## Nucleotide pools in Enterococcus faecalis OG1RF cells grown in chemically defined medium

Wild-type Enterococcus faecalis OG1RF was grown in a chemically defined medium to early exponential phase (OD600 0.25). Cells were collected by fast filtration, scraped into ice-cold PBS and pelleted, and then nucleotides were measured by targeted LC-MS/MS. The work is a pilot for comparison with a mutant lacking the alarmone (p)ppGpp, which bacteria use in the stringent response to adjust nucleotide metabolism and growth.

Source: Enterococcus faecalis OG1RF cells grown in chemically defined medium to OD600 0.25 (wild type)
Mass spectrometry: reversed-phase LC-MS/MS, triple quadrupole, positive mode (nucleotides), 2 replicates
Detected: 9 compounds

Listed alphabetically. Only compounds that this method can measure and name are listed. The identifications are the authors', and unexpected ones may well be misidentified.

ADP; AMP: seen in 1 of 2; ATP; CDP; CTP; GDP; GTP; UDP; UTP.

The panel covers AMP and the di- and triphosphates of adenosine, guanosine, cytidine and uridine, the main energy carriers and building blocks for RNA synthesis. The cells passed through a filtration and scraping step before quenching, so the balance between triphosphates and their breakdown products may have shifted slightly during handling.